== MGAL_10B060610 (SHSP domain-containing protein), Mytilus galloprovincialis ==

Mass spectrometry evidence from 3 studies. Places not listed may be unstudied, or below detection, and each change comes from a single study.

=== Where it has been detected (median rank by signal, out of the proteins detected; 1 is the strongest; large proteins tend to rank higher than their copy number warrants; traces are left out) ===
  hemocytes	rank 140 of 1100 (1 study)
  oocytes	rank 350 of 2700 (1 study)
  gill	rank 450 of 3600 (1 study)